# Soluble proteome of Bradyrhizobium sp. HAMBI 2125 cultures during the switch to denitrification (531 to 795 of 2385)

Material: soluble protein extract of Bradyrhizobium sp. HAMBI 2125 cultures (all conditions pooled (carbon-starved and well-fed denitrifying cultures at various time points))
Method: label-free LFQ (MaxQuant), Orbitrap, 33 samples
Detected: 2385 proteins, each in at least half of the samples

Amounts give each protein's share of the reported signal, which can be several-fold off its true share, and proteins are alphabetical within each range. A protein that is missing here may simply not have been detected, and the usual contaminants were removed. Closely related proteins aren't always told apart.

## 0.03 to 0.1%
{"gene or accession": "376.73.peg.1131_1", "name": "Nitrogenase (molybdenum-iron) reductase and maturation protein NifH"}
{"gene or accession": "376.73.peg.1227_1", "name": "Various polyols ABC transporter, substrate-binding protein"}
{"gene or accession": "376.73.peg.1261_1", "name": "Oxidoreductase, short-chain dehydrogenase/reductase family"}
{"gene or accession": "376.73.peg.1262_1", "name": "Nodulation protein N"}
{"gene or accession": "376.73.peg.1320_1", "name": "Transketolase, C-terminal section (EC 2.2.1.1)"}
{"gene or accession": "376.73.peg.1325_1", "name": "Cytidyltransferase-related domain"}
{"gene or accession": "376.73.peg.1326_1", "name": "UDP-glucose 4-epimerase (EC 5.1.3.2)"}
{"gene or accession": "376.73.peg.1340_1", "name": "Efflux ABC transporter, permease/ATP-binding protein"}
{"gene or accession": "376.73.peg.1365_1", "name": "LSU ribosomal protein L30p (L7e)"}
{"gene or accession": "376.73.peg.1367_1", "name": "Protein translocase subunit SecY"}
{"gene or accession": "376.73.peg.1376_1", "name": "Bifunctional protein: zinc-containing alcohol dehydrogenase"}
{"gene or accession": "376.73.peg.1509_1", "name": "5-keto-D-gluconate 5-reductase (EC 1.1.1.69)"}
{"gene or accession": "376.73.peg.1625_1", "name": "3-methylmercaptopropionyl-CoA dehydrogenase (DmdC)"}
{"gene or accession": "376.73.peg.1806_1", "name": "hypothetical protein"}
{"gene or accession": "376.73.peg.1944_1", "name": "TRAP-type C4-dicarboxylate transport system, periplasmic component"}
{"gene or accession": "376.73.peg.1951_1", "name": "Gluconolactonase (EC 3.1.1.17)"}
{"gene or accession": "376.73.peg.1979_1", "name": "Homoserine dehydrogenase (EC 1.1.1.3)"}
{"gene or accession": "376.73.peg.2005_1", "name": "4-carboxymuconolactone decarboxylase domain/alkylhydroperoxidase AhpD family core domain protein"}
{"gene or accession": "376.73.peg.2050_1", "name": "Putative oxidoreductase"}
{"gene or accession": "376.73.peg.2077_1", "name": "ABC transporter, substrate-binding protein (cluster 4, leucine/isoleucine/valine/benzoate)"}
{"gene or accession": "376.73.peg.2144_1", "name": "DNA gyrase subunit B (EC 5.99.1.3)"}
{"gene or accession": "376.73.peg.2148_1", "name": "UDP-N-acetylglucosamine 1-carboxyvinyltransferase (EC 2.5.1.7)"}
{"gene or accession": "376.73.peg.2330_1", "name": "Pyrroloquinoline-quinone synthase (EC 1.3.3.11)"}
{"gene or accession": "376.73.peg.2351_1", "name": "Transaldolase (EC 2.2.1.2) / Glucose-6-phosphate isomerase (EC 5.3.1.9)"}
{"gene or accession": "376.73.peg.2508_1", "name": "InterPro IPR002085 COGs COG0604"}
{"gene or accession": "376.73.peg.2612_1", "name": "Two-component system sensor histidine kinase/response regulator hybrid"}
{"gene or accession": "376.73.peg.2690_1", "name": "Cystathionine beta-lyase (EC 4.4.1.8)"}
{"gene or accession": "376.73.peg.2719_1", "name": "Aerobic glycerol-3-phosphate dehydrogenase (EC 1.1.5.3)"}
{"gene or accession": "376.73.peg.2809_1", "name": "UDP-glucose 4-epimerase (EC 5.1.3.2)"}
{"gene or accession": "376.73.peg.2934_1", "name": "Putative amidase R03093"}
{"gene or accession": "376.73.peg.2958_1", "name": "Xanthine-guanine phosphoribosyltransferase (EC 2.4.2.22)"}
{"gene or accession": "376.73.peg.2959_1", "name": "ADP-ribose pyrophosphatase of COG1058 family (EC 3.6.1.13)"}
{"gene or accession": "376.73.peg.2985_1", "name": "Dolichol-phosphate mannosyltransferase (EC 2.4.1.83) homolog"}
{"gene or accession": "376.73.peg.2990_1", "name": "Phenazine biosynthesis protein PhzF like"}
{"gene or accession": "376.73.peg.3075_1", "name": "Phosphoribosylformylglycinamidine synthase, glutamine amidotransferase subunit (EC 6.3.5.3)"}
{"gene or accession": "376.73.peg.3080_1", "name": "Phosphoribosylformylglycinamidine synthase, synthetase subunit (EC 6.3.5.3)"}
{"gene or accession": "376.73.peg.3093_1", "name": "L-allo-threonine aldolase (EC 2.1.2.1)"}
{"gene or accession": "376.73.peg.3118_1", "name": "Lactoylglutathione lyase (EC 4.4.1.5)"}
{"gene or accession": "376.73.peg.3123_1", "name": "Predicted Zn-dependent peptidase"}
{"gene or accession": "376.73.peg.3140_1", "name": "Cold shock protein of CSP family"}
{"gene or accession": "376.73.peg.3164_1", "name": "Dienelactone hydrolase family protein"}
{"gene or accession": "376.73.peg.3168_1", "name": "GTP-binding and nucleic acid-binding protein YchF"}
{"gene or accession": "376.73.peg.3174_1", "name": "hypothetical protein"}
{"gene or accession": "376.73.peg.3228_1", "name": "N-succinyl-L,L-diaminopimelate aminotransferase (EC 2.6.1.17), type 2"}
{"gene or accession": "376.73.peg.3241_1", "name": "Alanyl-tRNA synthetase (EC 6.1.1.7)"}
{"gene or accession": "376.73.peg.3244_1", "name": "Glycine dehydrogenase [decarboxylating] (glycine cleavage system P protein) (EC 1.4.4.2)"}
{"gene or accession": "376.73.peg.3249_1", "name": "hypothetical protein"}
{"gene or accession": "376.73.peg.3293_1", "name": "Fumarate hydratase class I (EC 4.2.1.2)"}
{"gene or accession": "376.73.peg.3302_1", "name": "TldD protein, part of TldE/TldD proteolytic complex"}
{"gene or accession": "376.73.peg.3303_1", "name": "Signal recognition particle GTPase"}
{"gene or accession": "376.73.peg.3316_1", "name": "Threonine synthase (EC 4.2.3.1)"}
{"gene or accession": "376.73.peg.3335_1", "name": "5-aminolevulinate synthase (EC 2.3.1.37)"}
{"gene or accession": "376.73.peg.3358_1", "name": "Tol-Pal system peptidoglycan-associated lipoprotein PAL"}
{"gene or accession": "376.73.peg.3385_1", "name": "hypothetical protein"}
{"gene or accession": "376.73.peg.3441_1", "name": "Methyl-accepting chemotaxis sensor/transducer protein"}
{"gene or accession": "376.73.peg.3444_1", "name": "Chemotaxis regulator - transmits chemoreceptor signals to flagellar motor components CheY"}
{"gene or accession": "376.73.peg.3447_1", "name": "hypothetical protein"}
{"gene or accession": "376.73.peg.3466_1", "name": "Manganese transport protein MntH"}
{"gene or accession": "376.73.peg.3475_1", "name": "Transcriptional regulator, MarR family"}
{"gene or accession": "376.73.peg.3491_1", "name": "3-oxoacyl-[acyl-carrier-protein] synthase, KASIII (EC 2.3.1.180)"}
{"gene or accession": "376.73.peg.3492_1", "name": "Integration host factor alpha subunit"}
{"gene or accession": "376.73.peg.3519_1", "name": "ABC transporter, substrate-binding protein (cluster 3, basic aa/glutamine/opines)"}
{"gene or accession": "376.73.peg.3537_1", "name": "Orotate phosphoribosyltransferase (EC 2.4.2.10)"}
{"gene or accession": "376.73.peg.3551_1", "name": "Lysyl-tRNA synthetase (class I) (EC 6.1.1.6)"}
{"gene or accession": "376.73.peg.3552_1", "name": "Carbonic anhydrase, alpha class (EC 4.2.1.1)"}
{"gene or accession": "376.73.peg.3644_1", "name": "Hopanoid-associated RND transporter, HpnN"}
{"gene or accession": "376.73.peg.3674_1", "name": "Acyl-CoA dehydrogenase, long-chain specific (EC 1.3.8.8)"}
{"gene or accession": "376.73.peg.3677_1", "name": "ABC transporter, substrate-binding protein (cluster 3, basic aa/glutamine/opines)"}
{"gene or accession": "376.73.peg.3687_1", "name": "ABC transporter, substrate-binding protein (cluster 1, maltose/g3p/polyamine/iron)"}
{"gene or accession": "376.73.peg.3759_1", "name": "ABC transporter, substrate-binding protein (cluster 4, leucine/isoleucine/valine/benzoate)"}
{"gene or accession": "376.73.peg.3784_1", "name": "Alcohol dehydrogenase"}
{"gene or accession": "376.73.peg.3848_1", "name": "Peptidase B (EC 3.4.11.23)"}
{"gene or accession": "376.73.peg.3859_1", "name": "Prephenate dehydratase (EC 4.2.1.51)"}
{"gene or accession": "376.73.peg.3866_1", "name": "Glycerol kinase (EC 2.7.1.30)"}
{"gene or accession": "376.73.peg.3868_1", "name": "Acyl-CoA dehydrogenase family protein"}
{"gene or accession": "376.73.peg.3916_1", "name": "ClpB protein"}
{"gene or accession": "376.73.peg.4046_1", "name": "hypothetical protein"}
{"gene or accession": "376.73.peg.4056_1", "name": "Thiamine pyrophosphate-requiring enzymes"}
{"gene or accession": "376.73.peg.4059_1", "name": "Mannonate dehydratase (EC 4.2.1.8)"}
{"gene or accession": "376.73.peg.4060_1", "name": "L-idonate 5-dehydrogenase (EC 1.1.1.264)"}
{"gene or accession": "376.73.peg.4157_1", "name": "Methyl-accepting chemotaxis protein"}
{"gene or accession": "376.73.peg.4171_1", "name": "4-hydroxyphenylpyruvate dioxygenase (EC 1.13.11.27)"}
{"gene or accession": "376.73.peg.4175_1", "name": "Homogentisate 1,2-dioxygenase (EC 1.13.11.5)"}
{"gene or accession": "376.73.peg.4176_1", "name": "MBL-fold metallo-hydrolase superfamily"}
{"gene or accession": "376.73.peg.4194_1", "name": "2-deoxy-D-gluconate 3-dehydrogenase"}
{"gene or accession": "376.73.peg.4366_1", "name": "Homospermidine synthase (EC 2.5.1.44)"}
{"gene or accession": "376.73.peg.4381_1", "name": "Acetolactate synthase large subunit (EC 2.2.1.6)"}
{"gene or accession": "376.73.peg.4392_1", "name": "Tripartite tricarboxylate transporter TctC family"}
{"gene or accession": "376.73.peg.4393_1", "name": "Tripartite tricarboxylate transporter TctA family"}
{"gene or accession": "376.73.peg.4435_1", "name": "Rhodanese-like domain protein"}
{"gene or accession": "376.73.peg.4459_1", "name": "Periplasmic molybdate-binding protein/domain"}
{"gene or accession": "376.73.peg.4475_1", "name": "Conserved membrane protein in copper uptake, YcnI"}
{"gene or accession": "376.73.peg.4504_1", "name": "ABC transporter, substrate-binding protein (cluster 4, leucine/isoleucine/valine/benzoate)"}
{"gene or accession": "376.73.peg.4557_1", "name": "Cell division integral membrane protein, YggT and half-length relatives"}
{"gene or accession": "376.73.peg.4560_1", "name": "Inorganic pyrophosphatase (EC 3.6.1.1)"}
{"gene or accession": "376.73.peg.4596_1", "name": "Enoyl-[acyl-carrier-protein] reductase"}
{"gene or accession": "376.73.peg.4614_1", "name": "Deoxyuridine 5-triphosphate nucleotidohydrolase (EC 3.6.1.23)"}
{"gene or accession": "376.73.peg.4685_1", "name": "hypothetical protein"}
{"gene or accession": "376.73.peg.4823_1", "name": "Methionine gamma-lyase (EC 4.4.1.11)"}
{"gene or accession": "376.73.peg.4833_1", "name": "DegT/DnrJ/EryC1/StrS aminotransferase"}
{"gene or accession": "376.73.peg.4878_1", "name": "ABC transporter, substrate-binding protein (cluster 10, nitrate/sulfonate/bicarbonate)"}
{"gene or accession": "376.73.peg.5004_1", "name": "MBL-fold metallo-hydrolase superfamily"}
{"gene or accession": "376.73.peg.5096_1", "name": "Aminopeptidase S (Leu, Val, Phe, Tyr preference) (EC 3.4.11.24)"}
{"gene or accession": "376.73.peg.5256_1", "name": "hypothetical protein"}
{"gene or accession": "376.73.peg.5310_1", "name": "2-polyprenyl-6-methoxyphenol hydroxylase and related FAD-dependent oxidoreductases"}
{"gene or accession": "376.73.peg.5337_1", "name": "NADH-ubiquinone oxidoreductase chain I (EC 1.6.5.3)"}
{"gene or accession": "376.73.peg.5340_1", "name": "NADH-ubiquinone oxidoreductase chain L (EC 1.6.5.3)"}
{"gene or accession": "376.73.peg.5373_1", "name": "Succinyl-CoA:3-ketoacid-coenzyme A transferase subunit B (EC 2.8.3.5)"}
{"gene or accession": "376.73.peg.5486_1", "name": "Tim44-like domain protein"}
{"gene or accession": "376.73.peg.5535_1", "name": "hypothetical protein"}
{"gene or accession": "376.73.peg.5553_1", "name": "Elongation factor G-like protein RSP_2247"}
{"gene or accession": "376.73.peg.5558_1", "name": "L-lactate dehydrogenase"}
{"gene or accession": "376.73.peg.5573_1", "name": "(2E,6E)-farnesyl diphosphate synthase (EC 2.5.1.10)"}
{"gene or accession": "376.73.peg.5666_1", "name": "Dihydroxy-acid dehydratase (EC 4.2.1.9)"}
{"gene or accession": "376.73.peg.5678_1", "name": "Adenine phosphoribosyltransferase (EC 2.4.2.7)"}
{"gene or accession": "376.73.peg.5706_1", "name": "Beta-lactamase class C-like and penicillin binding proteins (PBPs) superfamily"}
{"gene or accession": "376.73.peg.5721_1", "name": "ABC transporter, ATP-binding protein 1 (cluster 4, leucine/isoleucine/valine/benzoate)"}
{"gene or accession": "376.73.peg.5726_1", "name": "hypothetical protein"}
{"gene or accession": "376.73.peg.5729_1", "name": "Peptide chain release factor 3"}
{"gene or accession": "376.73.peg.5733_1", "name": "FIG00449901: hypothetical protein"}
{"gene or accession": "376.73.peg.5750_1", "name": "DNA-binding response regulator ChvI"}
{"gene or accession": "376.73.peg.5779_1", "name": "Pyridoxine 5-phosphate synthase (EC 2.6.99.2)"}
{"gene or accession": "376.73.peg.5816_1", "name": "ABC transporter, ATP-binding protein (cluster 10, nitrate/sulfonate/bicarbonate)"}
{"gene or accession": "376.73.peg.5890_1", "name": "hypothetical protein"}
{"gene or accession": "376.73.peg.5944_1", "name": "Enoyl-CoA hydratase (EC 4.2.1.17)"}
{"gene or accession": "376.73.peg.6005_1", "name": "Metallo-dependent hydrolases, subgroup B"}
{"gene or accession": "376.73.peg.6011_1", "name": "Demethylmenaquinone methyltransferase-like protein"}
{"gene or accession": "376.73.peg.6085_1", "name": "TRAP dicarboxylate transporter, DctQ subunit, unknown substrate 6"}
{"gene or accession": "376.73.peg.6099_1", "name": "Xaa-Pro aminopeptidase (EC 3.4.11.9)"}
{"gene or accession": "376.73.peg.6228_1", "name": "hypothetical protein"}
{"gene or accession": "376.73.peg.6233_1", "name": "Carbonic anhydrase, beta class (EC 4.2.1.1)"}
{"gene or accession": "376.73.peg.6320_1", "name": "ABC transporter, substrate-binding protein (cluster 1, maltose/g3p/polyamine/iron)"}
{"gene or accession": "376.73.peg.6341_1", "name": "YpfJ protein, zinc metalloprotease superfamily"}
{"gene or accession": "376.73.peg.6377_1", "name": "hypothetical protein"}
{"gene or accession": "376.73.peg.6417_1", "name": "PTS IIA-like nitrogen-regulatory protein PtsN"}
{"gene or accession": "376.73.peg.6465_1", "name": "Nitrate ABC transporter, substrate-binding protein"}
{"gene or accession": "376.73.peg.6487_1", "name": "Ribonucleotide reductase of class II (coenzyme B12-dependent) (EC 1.17.4.1)"}
{"gene or accession": "376.73.peg.6496_1", "name": "Dihydroxy-acid dehydratase (EC 4.2.1.9)"}
{"gene or accession": "376.73.peg.6584_1", "name": "Histidinol dehydrogenase (EC 1.1.1.23)"}
{"gene or accession": "376.73.peg.6648_1", "name": "Fructokinase (EC 2.7.1.4)"}
{"gene or accession": "376.73.peg.6653_1", "name": "Succinate-semialdehyde dehydrogenase"}
{"gene or accession": "376.73.peg.6676_1", "name": "GTP cyclohydrolase I (EC 3.5.4.16) type 1"}
{"gene or accession": "376.73.peg.6683_1", "name": "Peptidyl-prolyl cis-trans isomerase (EC 5.2.1.8)"}
{"gene or accession": "376.73.peg.6777_1", "name": "O-acetylhomoserine sulfhydrylase (EC 2.5.1.49) / O-succinylhomoserine sulfhydrylase (EC 2.5.1.48)"}
{"gene or accession": "376.73.peg.6798_1", "name": "FIG147869: Carbon-nitrogen hydrolase / Aliphatic amidase AmiE (EC 3.5.1.4)"}
{"gene or accession": "376.73.peg.681_1", "name": "PKHD-type hydroxylase YbiX"}
{"gene or accession": "376.73.peg.6823_1", "name": "Protein translocase subunit SecD"}
{"gene or accession": "376.73.peg.6896_1", "name": "hypothetical protein"}
{"gene or accession": "376.73.peg.689_1", "name": "BUG/TctC family periplasmic protein"}
{"gene or accession": "376.73.peg.6906_1", "name": "Thioredoxin reductase (EC 1.8.1.9)"}
{"gene or accession": "376.73.peg.6926_1", "name": "Fructose-bisphosphate aldolase class I (EC 4.1.2.13)"}
{"gene or accession": "376.73.peg.6938_1", "name": "hypothetical protein"}
{"gene or accession": "376.73.peg.6976_1", "name": "hypothetical protein"}
{"gene or accession": "376.73.peg.6985_1", "name": "D-2-hydroxyglutarate dehydrogenase (EC 1.1.99.2)"}
{"gene or accession": "376.73.peg.7079_1", "name": "Phenylalanyl-tRNA synthetase alpha chain (EC 6.1.1.20)"}
{"gene or accession": "376.73.peg.7119_1", "name": "Two-component transcriptional response regulator, LuxR family"}
{"gene or accession": "376.73.peg.7121_1", "name": "Biotin carboxylase of acetyl-CoA carboxylase (EC 6.3.4.14)"}
{"gene or accession": "376.73.peg.7123_1", "name": "3-dehydroquinate dehydratase II (EC 4.2.1.10)"}
{"gene or accession": "376.73.peg.7136_1", "name": "Carbamoyl-phosphate synthase small chain (EC 6.3.5.5)"}
{"gene or accession": "376.73.peg.7165_1", "name": "Manganese uptake regulation protein MUR"}
{"gene or accession": "376.73.peg.7220_1", "name": "Acetylornithine deacetylase (EC 3.5.1.16)"}
{"gene or accession": "376.73.peg.7256_1", "name": "Hydroxypyruvate isomerase (EC 5.3.1.22)"}
{"gene or accession": "376.73.peg.7266_1", "name": "UPF0317 protein YcsI"}
{"gene or accession": "376.73.peg.7269_1", "name": "D-3-phosphoglycerate dehydrogenase (EC 1.1.1.95)"}
{"gene or accession": "376.73.peg.7270_1", "name": "Hypothetical oxidoreductase, YbiC homolog"}
{"gene or accession": "376.73.peg.7278_1", "name": "Two-component cell cycle transcriptional regulator ctrA, winged helix family"}
{"gene or accession": "376.73.peg.7290_1", "name": "Heme-degrading monooxygenase, staphylobilin-producing (EC 1.14.99.48)"}
{"gene or accession": "376.73.peg.7308_1", "name": "1-deoxy-D-xylulose 5-phosphate reductoisomerase (EC 1.1.1.267)"}
{"gene or accession": "376.73.peg.7312_1", "name": "Uridine monophosphate kinase (EC 2.7.4.22)"}
{"gene or accession": "376.73.peg.7442_1", "name": "LemA family protein"}
{"gene or accession": "376.73.peg.7480_1", "name": "Dihydroorotase (EC 3.5.2.3)"}
{"gene or accession": "376.73.peg.748_1", "name": "Amidohydrolase domain protein"}
{"gene or accession": "376.73.peg.7503_1", "name": "hypothetical protein"}
{"gene or accession": "376.73.peg.7510_1", "name": "Aspartyl-tRNA(Asn) amidotransferase subunit A (EC 6.3.5.6) @ Glutamyl-tRNA(Gln) amidotransferase subunit A (EC 6.3.5.7)"}
{"gene or accession": "376.73.peg.7558_1", "name": "hypothetical protein"}
{"gene or accession": "376.73.peg.7582_1", "name": "Acetylglutamate kinase (EC 2.7.2.8)"}
{"gene or accession": "376.73.peg.7652_1", "name": "hypothetical protein"}
{"gene or accession": "376.73.peg.7671_1", "name": "Phosphate ABC transporter, periplasmic phosphate-binding protein PstS (TC 3.A.1.7.1)"}
{"gene or accession": "376.73.peg.7689_1", "name": "Methionine ABC transporter substrate-binding protein"}
{"gene or accession": "376.73.peg.7715_1", "name": "Phosphoribosylamine--glycine ligase (EC 6.3.4.13)"}
{"gene or accession": "376.73.peg.7719_1", "name": "hypothetical protein"}
{"gene or accession": "376.73.peg.778_1", "name": "Aspartate aminotransferase (EC 2.6.1.1) / Glutamine-dependent 2-keto-4-methylthiobutyrate transaminase"}
{"gene or accession": "376.73.peg.7821_1", "name": "UPF0001 protein YggS"}
{"gene or accession": "376.73.peg.7955_1", "name": "Flagellar biosynthesis protein FliO / Domain of unknown function RL2641.C"}
{"gene or accession": "376.73.peg.7978_1", "name": "4-hydroxy-3-methylbut-2-enyl diphosphate reductase (EC 1.17.7.4)"}
{"gene or accession": "376.73.peg.8019_1", "name": "hypothetical protein"}
{"gene or accession": "376.73.peg.8040_1", "name": "hypothetical protein"}
{"gene or accession": "376.73.peg.8093_1", "name": "Glutamine synthetase type II, eukaryotic (EC 6.3.1.2)"}
{"gene or accession": "376.73.peg.8113_1", "name": "Probable transcriptional regulatory protein YebC"}
{"gene or accession": "376.73.peg.8145_1", "name": "Alanine racemase (EC 5.1.1.1)"}
{"gene or accession": "376.73.peg.8167_1", "name": "hypothetical protein"}
{"gene or accession": "376.73.peg.8201_1", "name": "hypothetical protein"}
{"gene or accession": "376.73.peg.8212_1", "name": "Dipeptidyl carboxypeptidase Dcp (EC 3.4.15.5)"}
{"gene or accession": "376.73.peg.8218_1", "name": "UDP-N-acetylglucosamine 1-carboxyvinyltransferase (EC 2.5.1.7)"}
{"gene or accession": "376.73.peg.8241_1", "name": "hypothetical protein"}
{"gene or accession": "376.73.peg.8359_1", "name": "Glutathione S-transferase"}
{"gene or accession": "376.73.peg.8382_1", "name": "hypothetical protein"}
{"gene or accession": "376.73.peg.8421_1", "name": "Class D beta-lactamase (EC 3.5.2.6)"}
{"gene or accession": "376.73.peg.8424_1", "name": "hypothetical protein"}
{"gene or accession": "376.73.peg.8544_1", "name": "hypothetical protein"}
{"gene or accession": "376.73.peg.976_1", "name": "TRAP-type C4-dicarboxylate transport system, periplasmic component"}
{"gene or accession": "376.73.peg.994_1", "name": "Alcohol dehydrogenase (EC 1.1.1.1)"}

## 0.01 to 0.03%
{"id": "376.73.peg.1273_1", "description": "Dehydrogenases with different specificities (related to short-chain alcohol dehydrogenases)"}
{"id": "376.73.peg.1318_1", "description": "Aminotransferase, DegT/DnrJ/EryC1/StrS family"}
{"id": "376.73.peg.1321_1", "description": "Transketolase, N-terminal section (EC 2.2.1.1)"}
{"id": "376.73.peg.1500_1", "description": "Oxaloacetate decarboxylase (EC 4.1.1.3)"}
{"id": "376.73.peg.1523_1", "description": "Ligand-binding SRPBCC domain protein family"}
{"id": "376.73.peg.1819_1", "description": "GDP-N-acetylglucosamine 4,6-dehydratase"}
{"id": "376.73.peg.1981_1", "description": "Haloacid dehalogenase, type II (EC 3.8.1.2)"}
{"id": "376.73.peg.2190_1", "description": "hypothetical protein"}
{"id": "376.73.peg.2352_1", "description": "6-phosphogluconate dehydrogenase, decarboxylating (EC 1.1.1.44)"}
{"id": "376.73.peg.2590_1", "description": "Oxidoreductase, aldo/keto reductase family"}
{"id": "376.73.peg.2935_1", "description": "hypothetical protein"}
{"id": "376.73.peg.2956_1", "description": "5-methyltetrahydropteroyltriglutamate--homocysteine methyltransferase (EC 2.1.1.14)"}
{"id": "376.73.peg.3072_1", "description": "Phosphoribosylaminoimidazole-succinocarboxamide synthase (EC 6.3.2.6)"}
{"id": "376.73.peg.3073_1", "description": "Phosphoribosylformylglycinamidine synthase, PurS subunit (EC 6.3.5.3)"}
{"id": "376.73.peg.3116_1", "description": "Glucose-methanol-choline (GMC) oxidoreductase:NAD binding site"}
{"id": "376.73.peg.3242_1", "description": "Aminomethyltransferase (glycine cleavage system T protein) (EC 2.1.2.10)"}
{"id": "376.73.peg.3299_1", "description": "hypothetical protein"}
{"id": "376.73.peg.3319_1", "description": "FIG166913: hypothetical protein"}
{"id": "376.73.peg.3329_1", "description": "Proline sensor-regulator PrlR"}
{"id": "376.73.peg.3386_1", "description": "D-3-phosphoglycerate dehydrogenase (EC 1.1.1.95)"}
{"id": "376.73.peg.3393_1", "description": "TRAP transporter solute receptor, unknown substrate 5"}
{"id": "376.73.peg.3487_1", "description": "Outer membrane beta-barrel assembly protein BamE"}
{"id": "376.73.peg.3642_1", "description": "Aminotransferase HpnO, required for aminobacteriohopanetriol"}
{"id": "376.73.peg.3676_1", "description": "Acyl-CoA dehydrogenase family protein"}
{"id": "376.73.peg.3973_1", "description": "N-acetylglutamate synthase related protein"}
{"id": "376.73.peg.4181_1", "description": "MBL-fold metallo-hydrolase superfamily"}
{"id": "376.73.peg.4362_1", "description": "Metal chaperone, involved in Zn homeostasis"}
{"id": "376.73.peg.4363_1", "description": "High-affinity carbon uptake protein Hat/HatR"}
{"id": "376.73.peg.4603_1", "description": "Glyoxylate reductase (EC 1.1.1.79) / Glyoxylate reductase (EC 1.1.1.26) / Hydroxypyruvate reductase (EC 1.1.1.81)"}
{"id": "376.73.peg.4629_1", "description": "Iron-sulfur cluster assembly protein SufD"}
{"id": "376.73.peg.5274_1", "description": "Predicted amidohydrolase SSO1643"}
{"id": "376.73.peg.5447_1", "description": "hypothetical protein"}
{"id": "376.73.peg.5473_1", "description": "Chromosome (plasmid) partitioning protein ParB"}
{"id": "376.73.peg.5538_1", "description": "hypothetical protein"}
{"id": "376.73.peg.5545_1", "description": "Acetyltransferase"}
{"id": "376.73.peg.5722_1", "description": "ABC transporter, ATP-binding protein 2 (cluster 4, leucine/isoleucine/valine/benzoate)"}
{"id": "376.73.peg.5875_1", "description": "L-asparaginase (EC 3.5.1.1)"}
{"id": "376.73.peg.6041_1", "description": "4-hydroxy-tetrahydrodipicolinate reductase (EC 1.17.1.8)"}
{"id": "376.73.peg.6435_1", "description": "Inositol-1-monophosphatase (EC 3.1.3.25)"}
{"id": "376.73.peg.6650_1", "description": "probable 1,4-butanediol diacrylate esterase"}
{"id": "376.73.peg.6660_1", "description": "hypothetical protein"}
{"id": "376.73.peg.6775_1", "description": "Deoxycytidine triphosphate deaminase (EC 3.5.4.13)"}
{"id": "376.73.peg.6782_1", "description": "Eukaryotic translation initiation factor 3 subunit 10"}
{"id": "376.73.peg.6934_1", "description": "D-3-phosphoglycerate dehydrogenase (EC 1.1.1.95) (PGDH)"}
{"id": "376.73.peg.7111_1", "description": "Carbonic anhydrase, gamma class (EC 4.2.1.1)"}
{"id": "376.73.peg.7138_1", "description": "Transamidase GatB domain protein"}
{"id": "376.73.peg.7163_1", "description": "hypothetical protein"}
{"id": "376.73.peg.7226_1", "description": "Conserved uncharacterized protein CreA"}
{"id": "376.73.peg.7255_1", "description": "Predicted pyridoxine biosynthesis protein (probably from glycolaldehide)"}
{"id": "376.73.peg.7257_1", "description": "Uncharacterized oxidoreductase YgbJ"}
{"id": "376.73.peg.7425_1", "description": "Phosphomethylpyrimidine synthase ThiC (EC 4.1.99.17)"}
{"id": "376.73.peg.7605_1", "description": "Nicotinate-nucleotide--dimethylbenzimidazole phosphoribosyltransferase (EC 2.4.2.21)"}
{"id": "376.73.peg.7679_1", "description": "Ornithine carbamoyltransferase (EC 2.1.3.3)"}
{"id": "376.73.peg.7705_1", "description": "D-3-phosphoglycerate dehydrogenase (EC 1.1.1.95)"}
{"id": "376.73.peg.7897_1", "description": "hypothetical protein"}
{"id": "376.73.peg.7901_1", "description": "ATP phosphoribosyltransferase regulatory subunit (EC 2.4.2.17)"}
{"id": "376.73.peg.8008_1", "description": "Dihydrodipicolinate synthase family"}
{"id": "376.73.peg.8136_1", "description": "Signal recognition particle protein Ffh"}
{"id": "376.73.peg.8279_1", "description": "UDP-glucuronate decarboxylase (EC 4.1.1.35)"}
{"id": "376.73.peg.8356_1", "description": "Transcription accessory protein (S1 RNA-binding domain)"}
{"id": "376.73.peg.8502_1", "description": "Malonamidase E2"}
{"id": "376.73.peg.8517_1", "description": "FIG00449901: hypothetical protein"}
{"id": "376.73.peg.972_1", "description": "Dioxygenase"}